## SAOUHSC_02684 – Assimilatory nitrite reductase in Staphylococcus aureus [Q2FVL8]

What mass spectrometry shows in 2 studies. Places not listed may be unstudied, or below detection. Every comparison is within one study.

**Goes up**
ciprofloxacin-resistant Staphylococcus aureus (strain NCTC 8325 background) | A549 cell infection environment vs TSB medium | 5.1x (n=3)
ciprofloxacin-sensitive Staphylococcus aureus (strain NCTC 8325 background) | A549 cell infection environment vs TSB medium | 8.4x (n=3)
Staphylococcus aureus NCTC 8325 cultures in stationary growth phase | 3.13 µM I16 vs DMSO, stationary phase | 1.8x (n=3)